**PC 13:0_16:1**

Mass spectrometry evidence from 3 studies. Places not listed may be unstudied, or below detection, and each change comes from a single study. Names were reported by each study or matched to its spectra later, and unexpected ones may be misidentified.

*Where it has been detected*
- dedifferentiated liposarcoma cells (Homo sapiens)	1 study
- retina (Mus musculus)	1 study

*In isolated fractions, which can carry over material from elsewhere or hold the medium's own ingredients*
- skeletal muscle, mitochondria (Mus musculus)	1 study